Title: Arabidopsis thaliana PSAL, Photosystem I reaction center subunit XI, chloroplastic

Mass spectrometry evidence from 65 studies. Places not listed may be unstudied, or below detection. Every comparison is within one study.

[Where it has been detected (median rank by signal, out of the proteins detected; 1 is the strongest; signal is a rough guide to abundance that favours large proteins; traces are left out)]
- rosette	rank 37 of 3800 (3 studies, 26 to 140)
- shoot	rank 72 of 4100 (6 studies, 31 to 560)
- whole plant	rank 98 of 4600 (5 studies, 34 to 1500)
- leaf	rank 70 of 2300 (14 studies, middle half 32 to 170)
- seedling	rank 200 of 3500 (16 studies, middle half 62 to 740)
- seedling (Arabidopsis thaliana with Actinacidiphila bryophytorum)	rank 260 of 2400 (1 study)
- seedling (Arabidopsis thaliana with Actinacidiphila cocklensis)	rank 280 of 2400 (1 study)
- leaf epidermis (Arabidopsis thaliana with Fusarium graminearum)	rank 370 of 3600 (1 study)
- leaf epidermis	rank 410 of 3700 (1 study)
- leaf trichomes	rank 210 of 940 (1 study)
- seed	rank 1300 of 7800 (1 study)
- dry seed	rank 820 of 2800 (1 study)
- root	rank 2300 of 5700 (4 studies, 730 to 3000)

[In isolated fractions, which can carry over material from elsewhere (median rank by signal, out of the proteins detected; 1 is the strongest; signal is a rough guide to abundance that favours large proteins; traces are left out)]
- leaf, thylakoid BN-PAGE band 3	rank 5 of 380 (1 study)
- shoot, thylakoids	rank 18 of 2600 (1 study)
- chloroplasts	rank 20 of 2000 (2 studies, 9 to 32)
- leaf, thylakoid membranes	rank 26 of 1100 (3 studies, 15 to 45)
- thylakoid, stroma lamellae	rank 19 of 410 (1 study)
- leaf, chloroplasts	rank 62 of 1400 (1 study)
- leaf, thylakoid BN-PAGE band 2	rank 41 of 440 (1 study)
- leaf, thylakoid BN-PAGE band 1	rank 42 of 460 (1 study)
- leaf, cell wall	rank 98 of 2300 (1 study)
- thylakoid, grana	rank 65 of 240 (1 study)
- inflorescence, nuclei-enriched extract	rank 500 of 3200 (1 study)
- leaf, membranes	rank 420 of 2000 (2 studies, 130 to 700)
- root, plasma membrane	rank 760 of 4800 (1 study)
- seed, polysomes	rank 1400 of 5300 (1 study)

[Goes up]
- YFP-AFP2 overexpression vs dwa1 dwa2 double mutant, both in dwa1 dwa2 background [dry seeds of Arabidopsis thaliana]: 11-fold (n=3)
- 24 h white light vs 0 h (etiolated) [whole seedlings of Arabidopsis thaliana Col-0 grown 3 days in the dark]: 6.6-fold (n=3)
- 48 h white light vs 0 h (etiolated) [whole seedlings of Arabidopsis thaliana Col-0 grown 3 days in the dark]: 15-fold (n=3)
- 72 h white light vs 0 h (etiolated) [whole seedlings of Arabidopsis thaliana Col-0 grown 3 days in the dark]: 31-fold (n=3)
- 96 h white light vs 0 h (etiolated) [whole seedlings of Arabidopsis thaliana Col-0 grown 3 days in the dark]: 35-fold (n=3)
- light-grown vs dark-grown [Arabidopsis thaliana cell suspension cultures]: quantified only in light (n=4)

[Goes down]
- iron deficiency vs control [rosette leaves of hydroponically grown Arabidopsis thaliana Col-0 plants]: 2.5-fold (n=4)
- simultaneous copper and iron deficiency vs control [rosette leaves of hydroponically grown Arabidopsis thaliana Col-0 plants]: 3.4-fold (n=4)
- cold (5 °C, 7 days) at low light vs 20 °C at standard light, both with dexamethasone [leaves of hydroponically grown Arabidopsis thaliana plants carrying dexamethasone-inducible Agrobacterium ipt (DEX:IPT)]: 1.9-fold
- gun1-101 clpc1 double mutant (20 days) vs wild type (11 days) [seedlings of Arabidopsis thaliana Col-0]: 4.7-fold (n=3)
- bpg2-2 mutant vs wild type [3-day-old Arabidopsis thaliana seedlings]: 8.5-fold (n=3)
- heterozygous uS10c deletion vs wild type [3-day-old Arabidopsis thaliana seedlings]: 2.3-fold (n=3)
- bpg2 mutant with heterozygous uS10c deletion vs wild type [3-day-old Arabidopsis thaliana seedlings]: 38-fold (n=3)
- 150 mM NaCl for 2 days vs untreated, in Col-0 [seedlings of Arabidopsis thaliana Col-0]: 1.7-fold (n=3)
- chs5 mutant vs Col-0 wild type, both mock-inoculated [axenic Arabidopsis thaliana seedlings grown in vitro for 24 days]: 1.6-fold (n=3)
- lincomycin vs untreated, in Col-0 [6-day-old Arabidopsis thaliana Col-0 seedlings]: 500-fold (n=3)
- lincomycin vs untreated, in gun1-102 mutant [6-day-old Arabidopsis thaliana gun1-102 mutant seedlings]: 59-fold (n=3)
- var1-1 mutant vs wild type, under cold stress at 12 °C [whole Arabidopsis thaliana plants]: quantified only in WT cold (n=3)
- proUBQ10::sfGFP-MfnG (OMY-producing) vs wild type [shoots of 14-day-old Arabidopsis thaliana seedlings grown on MS Gelzan plates]: 1.7-fold (n=3)
- carbon starvation vs control with carbon [Arabidopsis thaliana Col-0 plants]: 1.9-fold (n=4)
- nitrogen starvation vs control with nitrogen [Arabidopsis thaliana Col-0 plants]: 1.6-fold (n=4)
- carbon starvation vs control with carbon, in atg5 knockout [Arabidopsis thaliana plants]: 3-fold (n=4)
- carbon starvation vs control with carbon, in atg7 knockout [Arabidopsis thaliana plants]: 3.8-fold (n=4)
- carbon starvation vs control with carbon, in atg8 nine-gene mutant [Arabidopsis thaliana plants]: 5-fold (n=4)

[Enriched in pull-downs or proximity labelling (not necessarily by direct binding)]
- AP1 pull-down vs YFP alone [GFP-trap pull-downs from nuclei of Arabidopsis thaliana shoot tissue]: quantified only in AP1 bait (n=3)
- AtMC3-GFP pull-down vs wild-type (no GFP) pull-down, both well-watered [anti-GFP pull-downs from 3-week-old Arabidopsis thaliana plants]: 2.6-fold (n=4)